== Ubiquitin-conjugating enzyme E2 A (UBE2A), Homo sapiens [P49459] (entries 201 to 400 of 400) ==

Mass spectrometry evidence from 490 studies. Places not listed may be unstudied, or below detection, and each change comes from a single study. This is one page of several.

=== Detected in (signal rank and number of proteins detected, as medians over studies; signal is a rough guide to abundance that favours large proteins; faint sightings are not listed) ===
• SK-OV-3 cells [no. 3000 of 4900 (1 study)]
• H1299 cells [no. 3800 of 7500 (2 studies, 3700 to 3800)]
• pericytes (Homo sapiens with Severe acute respiratory syndrome coronavirus 2) [no. 3500 of 6500 (1 study)]
• intestinal epithelial cell monolayers [no. 3200 of 5500 (1 study)]
• MCF10A cells [no. 3700 of 7300 (4 studies, 2800 to 4400)]
• HMy2.C1R cells [no. 3800 of 7700 (1 study)]
• LP-1 cells [no. 4000 of 8100 (1 study)]
• iPSC-derived neurons [no. 3800 of 7600 (2 studies, 2700 to 4900)]
• placenta barrier model [no. 3700 of 7000 (1 study)]
• SET-2 cells [no. 3400 of 5900 (1 study)]
• cerebral organoids [no. 3600 of 6500 (4 studies, 2900 to 4400)]
• PLB-985 cells [no. 3400 of 5900 (1 study)]
• colorectal tumor [no. 4400 of 10000 (1 study)]
• OCI-AML2 cells [no. 3500 of 6100 (1 study)]
• left ventricle [no. 3400 of 5800 (2 studies, 2900 to 3900)]
• HL-60 cells [no. 3300 of 5600 (2 studies, 3100 to 3500)]
• Burkitt lymphoma tumor [no. 3100 of 4900 (1 study)]
• RCC4 cells [no. 3600 of 6300 (1 study)]
• AGS cells [no. 3200 of 5300 (3 studies, 1600 to 3300)]
• ovarian tumor [no. 4200 of 8900 (1 study)]
• bronchial epithelial cells (Homo sapiens with Severe acute respiratory syndrome-related coronavirus) [no. 3300 of 5400 (1 study)]
• JeKo-1 cells [no. 3300 of 5500 (1 study)]
• pluripotent stem cells [no. 3400 of 5600 (1 study)]
• LNCaP AI cells [no. 3700 of 6700 (1 study)]
• SH-SY5Y cells [no. 3800 of 7100 (9 studies, middle half 2700 to 4400)]
• cultured cancer cells [no. 4100 of 8300 (1 study)]
• peripheral blood leukemia cells [no. 3400 of 5600 (2 studies)]
• SaOS-2 cells [no. 3800 of 7000 (1 study)]
• OCI-AML3 cells [no. 3500 of 6000 (1 study)]
• osteosarcoma cells [no. 3800 of 7100 (1 study)]
• medulloblastoma [no. 4100 of 8200 (1 study)]
• T-ALL cells [no. 3900 of 7500 (1 study)]
• pericytes [no. 3700 of 6500 (1 study)]
• N/TERT keratinocytes [no. 3100 of 4700 (1 study)]
• OVCAR-3 cells [no. 4300 of 8700 (2 studies, 3300 to 5200)]
• medulloblastoma tumor [no. 4200 of 8300 (1 study)]
• U2OS cells [no. 4000 of 7600 (7 studies, 2900 to 5700)]
• SK-N-BE(2) cells [no. 4000 of 7600 (1 study)]
• BT-549 cells [no. 3500 of 5900 (2 studies, 2600 to 4500)]
• articular chondrocytes [no. 3900 of 7200 (1 study)]
• IMR-90 cells [no. 4000 of 7500 (1 study)]
• EOL-1 cells [no. 3600 of 5900 (1 study)]
• bronchial epithelial cells [no. 3400 of 5500 (1 study)]
• KG-1a cells [no. 3600 of 6000 (1 study)]
• lung microvascular endothelial cells [no. 3200 of 4600 (1 study)]
• monocyte-derived macrophages [no. 3600 of 5800 (2 studies, 3500 to 3600)]
• ML-2 cells [no. 3600 of 5800 (1 study)]
• tumor pericytes [no. 3500 of 5600 (1 study)]
• MM6 cells [no. 3600 of 5900 (1 study)]
• head and neck squamous cell carcinoma tumor [no. 4600 of 9200 (1 study)]
• trophectoderm-like cells [no. 4400 of 8600 (1 study)]
• LM2 cells [no. 4100 of 7400 (1 study)]
• KG-1 cells [no. 3700 of 6000 (1 study)]
• CaOV3 cells [no. 3400 of 5000 (1 study)]
• COR-L24 cells [no. 4500 of 8500 (1 study)]
• dermal fibroblasts [no. 4100 of 7100 (2 studies, 2900 to 5200)]
• primary hepatocytes [no. 3600 of 5400 (2 studies, 3200 to 4000)]
• bronchial epithelial cells (Homo sapiens with Severe acute respiratory syndrome coronavirus 2) [no. 3600 of 5400 (1 study)]
• U1 cells (Homo sapiens with Human immunodeficiency virus 1) [no. 3900 of 6400 (1 study)]
• intestinal organoid monolayers (Homo sapiens with microbial community) [no. 3900 of 6300 (1 study)]
• OECM-1 cells [no. 4000 of 6700 (1 study)]
• HEL92.1.7 cells [no. 3800 of 5800 (1 study)]
• interventricular septum [no. 3700 of 5400 (1 study)]
• colon organoids [no. 4300 of 7500 (1 study)]
• Kasumi-1 cells [no. 3800 of 5900 (1 study)]
• LS1034 cells [no. 4400 of 7900 (1 study)]
• SKM-1 cells [no. 3900 of 6000 (1 study)]
• SW1990 cells [no. 4200 of 7000 (1 study)]
• giant cell tumor of bone cells [no. 4300 of 7000 (1 study)]
• bone marrow mesenchymal stem cells [no. 4300 of 7100 (1 study)]
• HMC3 cells [no. 4600 of 8100 (2 studies, 3400 to 5700)]
• BE(2)-C cells [no. 4400 of 7400 (1 study)]
• liver sinusoidal endothelial cells [no. 4200 of 6800 (1 study)]
• iPSC-derived macrophages [no. 5000 of 9100 (1 study)]
• SD-1 cells [no. 3900 of 5700 (1 study)]
• esophagus [no. 4000 of 5900 (2 studies, 3900 to 4200)]
• QBI-293 cells [no. 4400 of 7000 (1 study)]
• bone marrow mesenchymal stromal cells [no. 4100 of 5800 (1 study)]
• cervical squamous cell carcinoma cells [no. 4200 of 6300 (1 study)]
• MelJuSo cells [no. 4400 of 6700 (1 study)]
• NALM-6 cells [no. 4800 of 8100 (1 study)]
• SK-MEL-28 cells [no. 5600 of 11000 (1 study)]
• pancreatic cancer cells [no. 4300 of 6300 (1 study)]
• colon goblet cells [no. 4400 of 6800 (1 study)]
• VL-17A cells [no. 4200 of 6100 (1 study)]
• SU.86.86 cells [no. 4800 of 7900 (1 study)]
• A549-hACE2 cells [no. 4500 of 6700 (1 study)]
• A549-hACE2 cells (Homo sapiens with Severe acute respiratory syndrome coronavirus 2) [no. 4500 of 6700 (1 study)]
• GSC456 glioblastoma stem cells [no. 4600 of 7000 (1 study)]
• transplanted colon organoids [no. 4500 of 6700 (1 study)]
• osteoblasts [no. 4700 of 7100 (1 study)]
• lentoid bodies [no. 5200 of 8700 (1 study)]
• cancer cell lines [no. 4500 of 6600 (1 study)]
• embryonic stem cells [no. 5300 of 9000 (3 studies, 4400 to 6000)]
• KYSE-270 cells [no. 5200 of 8300 (1 study)]
• embryoid bodies [no. 5800 of 9500 (1 study)]
• foreskin fibroblasts [no. 5600 of 9000 (1 study)]
• A-498 cells [no. 5200 of 7400 (1 study)]
• TT cells [no. 5400 of 8100 (1 study)]
• SNU-C5 cells [no. 5400 of 8000 (1 study)]
• SNU-C5 cells (Homo sapiens with Escherichia coli) [no. 5800 of 9100 (1 study)]
• MD55A3 cells [no. 5300 of 7700 (1 study)]
• LS180 cells [no. 6400 of 11000 (1 study)]
• prefrontal cortex [no. 6000 of 8500 (1 study)]

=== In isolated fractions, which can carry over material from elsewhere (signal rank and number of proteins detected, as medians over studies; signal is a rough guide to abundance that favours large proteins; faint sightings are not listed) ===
• SW480 cells, culture medium [no. 220 of 5100 (1 study)]
• HEK293F cells, sucrose cushion pellet [no. 470 of 2000 (1 study)]
• LS1034 cells, culture medium [no. 880 of 5700 (1 study)]

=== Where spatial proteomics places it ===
• cytosol [SGBS adipocytes, SGBS preadipocytes]
• cytosol (UniProt gives late endosome and lysosome) [iNeurons]

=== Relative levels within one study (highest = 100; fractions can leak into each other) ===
• haematopoietic and lymphoid cancer cell lines 100, ovary cancer cell lines 67, large intestine cancer cell lines 67, breast cancer cell lines 65, down to pleura cancer cell lines 42
• BT-20 cells 100, HCC38 cells 90, MDA-MB-157 cells 70, HCC1143 cells 63, down to HCC1419 cells 50
• U-937 cells 100, UT-7 cells 82, OCI-AML5 cells 72, Mono-Mac-6 cells 69, down to ME-1 cells 33
• HEK293T cells 100, Jurkat cells 76, CAL-33 cells 70, SK-N-AS cells 46
• HLE cells 100, SNU-182 cells 95, PH5CH hepatocytes 82, HLF cells 63, down to HepG2 cells 24
• HLE cells 100, SNU-182 cells 94, PH5CH cells 82, HLF cells 62, down to HepG2 cells 24

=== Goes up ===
• gemcitabine (20 nM, 24 h) vs untreated — human A375 melanoma cells — 2.5× (n=3)
• BRAF-inhibitor-resistant A375R vs parental A375, both DMSO-treated — BRAF-inhibitor-resistant human A375R melanoma cells selected with PLX4032 vs human A375 melanoma cells — 1.9× (n=4)
• 24 h after induction vs uninduced, both DMSO vehicle — chromatin fraction of human BLaER1 cells — 1.5× (n=3)
• triple-negative breast tumor vs matched adjacent non-tumor tissue — surgically resected breast tissue from patients with triple-negative breast cancer — 1.7× (n=9)
• covalent PIN1 inhibitor CL41 vs DMSO — cultured human cells — 1.4× (n=2)
• covalent PIN1 inhibitor CL71 vs DMSO — cultured human cells — 1.4× (n=2)
• auxin-induced UPF1 depletion (18 h) vs DMSO — human HCT116 cells with auxin-inducible degron-tagged UPF1 — 2.2× (n=5)
• MLN4924 (2 µM, 24 h) vs DMSO — human HEK293T cells — 1.5× (n=3)
• MG132 vs DMSO in complete medium — human HEK293T cells — 1.7× (n=4)
• MG132 vs DMSO in cysteine-free medium — human HEK293T cells — 1.5× (n=4)
• elesclomol with CuCl2 vs vehicle (DMSO) — human HT-1080 fibrosarcoma cells — 1.5× (n=3)
• Inflachromene (5 days) vs untreated — proliferative early-passage human IMR90 lung fibroblasts — 1.6× (n=3)
• iPSC 201B7 vs parental dermal fibroblasts — human induced pluripotent stem cells 201B7 vs human dermal fibroblasts HDF1388 in culture — 1.7× (n=3)
• long-term estrogen-deprived (LTED) vs parental, both serum-starved and unstimulated — human MCF7 breast cancer cells — 1.5× (n=3)
• formalin-fixed paraffin-embedded vs fresh frozen preservation — WHO grade I meningioma tumour tissue from patients — 1.9× (n=8)
• differentiated vs undifferentiated, wild type — human SH-SY5Y neuroblastoma cells — 1.5× (n=3)
• M2-like polarization (IL-4 + IL-13) vs M0 macrophages — PMA-differentiated human THP-1 macrophages — 1.6× (n=3)
• 1 nM R1881 for 28 h vs DMSO — human VCaP prostate cancer cells after 2 days in hormone-deprived medium — 1.7× (n=3)

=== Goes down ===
• 6 Gy irradiation (48 h) vs untreated, in PBRM1 knockout cells — human 1BR3-hTERT immortalized fibroblasts — 1.8× (n=2)
• RTCB knockout vs non-targeting control, both pre-treated with interferon alpha — human A549 lung adenocarcinoma cells pre-treated with interferon alpha — 1.9× (n=4)
• 4 Gy ionizing radiation vs unirradiated, both PRDX6 knockdown — human A549 lung carcinoma cells — 1.6× (n=3)
• doxycycline-induced EWSR1-ERG knockdown vs untreated — human CHLA-25 Ewing sarcoma cells with doxycycline-inducible EWSR1-ERG shRNA — 1.7× (n=3)
• cortical organoids (IDMA medium) vs undifferentiated iPSCs — 10-week cortical organoids differentiated from human induced pluripotent stem cells vs human induced pluripotent stem cells (UCLiOO017-A-1 line) — 1.7× (n=3)
• Torin plus ATR inhibitor vs Torin alone — cultured human cells (FamB set) — 1.4× (n=4)
• 14 days of differentiation (PBS) vs undifferentiated — human neural stem cells differentiated in culture for 14 days vs human neural stem cells in culture — 1.7× (n=3)
• embryoid body differentiation vs undifferentiated stem cells — embryoid bodies differentiated from human H9 embryonic stem cells vs human H9 embryonic stem cells — 1.3× (n=3)
• doxycycline-induced EWSR1-FLI1 knockdown vs untreated — human EW-22 Ewing sarcoma cells with doxycycline-inducible EWSR1-FLI1 shRNA — 1.7× (n=3)
• Torin2 (24 h) vs DMSO — human HMC3 microglial cells — 2× (n=3)
• PHD2 and GSTP1 double knockout vs control — human HT29 colorectal cancer cells — 1.5× (n=3)
• day 2 vs day 0 of neuronal differentiation — H9 human embryonic stem cells differentiating into induced neurons by NGN2 induction — 1.4× (n=2)
• day 4 vs day 0 of neuronal differentiation — H9 human embryonic stem cells differentiating into induced neurons by NGN2 induction — 1.5× (n=2)
• day 6 vs day 0 of neuronal differentiation — H9 human embryonic stem cells differentiating into induced neurons by NGN2 induction — 1.6× (n=2)
• day 8 vs day 0 of neuronal differentiation — H9 human embryonic stem cells differentiating into induced neurons by NGN2 induction — 1.6× (n=2); this study has 2 more such comparisons
• day 7 of neuronal induction vs undifferentiated iPSCs — human iPSC-derived cells carrying doxycycline-inducible NGN2, cultured feeder-free — 2.1× (n=3)
• day 14 of neuronal induction vs undifferentiated iPSCs — human iPSC-derived cells carrying doxycycline-inducible NGN2, cultured feeder-free — 3× (n=3)
• day 17 of differentiation vs day 0 — human induced pluripotent stem cells differentiated into keratinocytes in culture — 1.5× (n=5)
• day 4 of differentiation vs day 0 iPSCs — human Ff-I01 iPSCs differentiated into hepatocyte-like cells in 2D culture — 1.5× (n=2)
• day 7 of differentiation vs day 0 iPSCs — human Ff-I01 iPSCs differentiated into hepatocyte-like cells in 2D culture — 1.9× (n=3)
• day 9 of differentiation vs day 0 iPSCs — human Ff-I01 iPSCs differentiated into hepatocyte-like cells in 2D culture — 1.7× (n=3)
• day 11 of differentiation vs day 0 iPSCs — human Ff-I01 iPSCs differentiated into hepatocyte-like cells in 2D culture — 2.3× (n=3); this study has 3 more such comparisons
• 100 nM CG-428 (2 h) vs DMSO — human KM-12 colorectal cancer cells — 1.6× (n=3)
• differentiation day 2 (48 h) vs proliferating myoblasts (day -1) — immortalized human KM155C25 skeletal muscle satellite cells — 1.4× (n=3)
• differentiation day 3 (72 h) vs proliferating myoblasts (day -1) — immortalized human KM155C25 skeletal muscle satellite cells — 1.3× (n=3)
• differentiation day 4 (96 h) vs proliferating myoblasts (day -1) — immortalized human KM155C25 skeletal muscle satellite cells — 1.4× (n=3)
• compound T (48 h) vs DMSO — human LNCaP cells — 2.4× (n=3)
• co-culture with neural progenitor cells vs spheroids alone — human MCF-7 breast cancer cells FACS-sorted from 3D spheroids — 1.5× (n=4)
• palbociclib (7 days) vs DMSO, in serum-containing medium — human MDA-MB-231 breast cancer cells — 1.8× (n=2)
• palbociclib (7 days) vs DMSO, serum-free medium for the last 24 h — human MDA-MB-231 breast cancer cells — 1.6× (n=3)
• crenolanib plus HPI-1 combination vs DMSO control — human MOLM-14 acute myeloid leukemia cells — 1.3× (n=3)
• IFN-γ (48 h) vs no IFN-γ, both with negative control siRNA — human NCI-H1944 lung adenocarcinoma cells — 1.3× (n=3)
• IFN-γ (48 h) vs no IFN-γ, both with PTP4A1 siRNA — human NCI-H1944 lung adenocarcinoma cells — 1.3× (n=3)
• compound T (48 h) vs DMSO — human NCI-H660 cells — 1.5× (n=3)
• PRLX-93936 (500 nM, 10 h) vs DMSO — human PANC-1 pancreatic cancer cells — 1.9× (n=3)
• day 59 duct-like organoids vs day 13 pancreatic progenitors — pancreatic cells differentiated in vitro from human embryonic stem cell line HUES8 — 1.3× (n=3)
• compound T (48 h) vs DMSO — human PC3 cells — 1.9× (n=3)
• 10 µM TBBPA vs DMSO (8 days) — in vitro differentiated human SGBS adipocytes — 2.1× (n=4)
• heterozygous USP7 knockout vs wild type, differentiated — human SH-SY5Y neuroblastoma cells — 4.4× (n=3)
• retinoic acid in 10% FBS for 6 days vs undifferentiated — human SH-SY5Y neuroblastoma cells — 1.6× (n=3)
• retinoic acid then retinoic acid plus TPA in 10% FBS for 6 days vs undifferentiated — human SH-SY5Y neuroblastoma cells — 1.7× (n=3)
• retinoic acid then retinoic acid plus TPA in 3% FBS for 6 days vs undifferentiated — human SH-SY5Y neuroblastoma cells — 1.9× (n=3)
• hypoxia vs normoxia, both at pH 7.4 — human SW1222 colorectal cancer cells — 2.8× (n=3)
• hypoxia vs normoxia, both at pH 6.4 — human SW1222 colorectal cancer cells — 2.3× (n=3)
• acidic pH 6.4 vs pH 7.4, both in hypoxia — human SW1222 colorectal cancer cells — 2× (n=3)
• SW620 vs SW480 cells — human SW620 colorectal adenocarcinoma cells vs human SW480 colorectal adenocarcinoma cells — 1.3× (n=3)
• 20 nm ammonium gold nanoparticles (15 µg/mL, 24 h) vs untreated — undifferentiated human THP-1 monocytic cells — 2.1× (n=3)
• MVA infection (12 h) vs mock-infected (12 h) — PMA-differentiated human THP-1 macrophages — 1.5× (n=2)
• MVA infection with cytosine arabinoside (12 h) vs mock-infected (12 h) — PMA-differentiated human THP-1 macrophages — 1.6× (n=2)
• PMA-differentiated M0 macrophages vs undifferentiated THP-1 monocytes — PMA-differentiated human THP-1 macrophages vs human THP-1 cells — 1.6× (n=3)
• etoposide-resistant WERI-ETOR vs parental WERI-RB1 — human WERI-RB1 retinoblastoma cells — 1.8× (n=5)

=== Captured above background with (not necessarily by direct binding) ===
• anti-IGF2BP3 pull-down vs control IgG, DMSO vehicle — anti-IGF2BP3 or control IgG immunoprecipitates from human HCT116 cells — quantified only in IGF2BP3 DMSO (n=3)
• anti-IGF2BP3 pull-down vs control IgG, tunicamycin — anti-IGF2BP3 or control IgG immunoprecipitates from human HCT116 cells — quantified only in IGF2BP3 tunicamycin (n=3)
• anti-IGF2BP3 pull-down with RNase wash vs control IgG, DMSO vehicle — anti-IGF2BP3 or control IgG immunoprecipitates from human HCT116 cells — quantified only in IGF2BP3 DMSO RNase (n=3)
• ubiquitin bait vs empty beads — affinity enrichments from human HEK293 cell extracts — quantified only in Ub (n=3)
• pS65-ubiquitin bait vs empty beads — affinity enrichments from human HEK293 cell extracts — quantified only in pUb (n=3)
• non-hydrolyzable pS65-ubiquitin bait vs empty beads — affinity enrichments from human HEK293 cell extracts — quantified only in nh-pUb (n=3)
• SETD1A IP vs IgG control IP — endogenous immunoprecipitations from human HEK293T cells — quantified only in SETD1A IP (n=3)
• ubiquitin pull-down vs empty beads — Strep-Tactin pull-downs from human HEK293T cell lysate — quantified only in ubiquitin (n=3)
• Strep-tagged ubiquitin pull-down vs empty beads — Strep-Tactin pull-downs from human HEK293T whole cell extract — 4.5× (n=3)
• pS65-ubiquitin bait vs empty beads — affinity enrichments from human SH-SY5Y cell extracts — quantified only in pUb (n=3)
• non-hydrolyzable pS65-ubiquitin bait vs empty beads — affinity enrichments from human SH-SY5Y cell extracts — quantified only in nh-pUb (n=3)

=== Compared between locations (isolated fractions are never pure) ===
• isolated cerebral vessels vs bulk cortical tissue — cortical brain tissue of healthy adult humans — 3× lower (n=4)
• nuclear fraction vs cytoplasmic fraction — Homo sapiens HEK293F cells — 2.3× higher (n=4)
• microsomes vs cell lysate — human HEK293T cells expressing cleavable epitope-tagged REEP5 — 1.4× lower (n=3)
• HepG2 cells vs PH5CH hepatocytes — Homo sapiens — 3.4× lower (n=3)

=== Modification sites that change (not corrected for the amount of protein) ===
• K75 ubiquitination (GlyGly-Lys) (P49459): SARS-CoV-2 infection (24 h) vs mock — human A549-ACE2 cells — 1.8× lower (n=4)